HVO_0999 DRTGG domain protein in Haloferax volcanii

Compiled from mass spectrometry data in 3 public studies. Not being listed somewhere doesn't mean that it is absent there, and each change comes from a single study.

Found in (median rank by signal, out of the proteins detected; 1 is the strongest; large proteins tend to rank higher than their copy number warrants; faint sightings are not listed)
cultured cells | rank 44 of 2100 (2 studies, 40 to 47)

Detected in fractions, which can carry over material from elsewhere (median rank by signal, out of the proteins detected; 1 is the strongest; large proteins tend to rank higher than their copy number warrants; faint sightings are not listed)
cultured cells, soluble fraction | rank 74 of 2200 (1 study)
cultured cells, membranes | rank 180 of 2200 (1 study)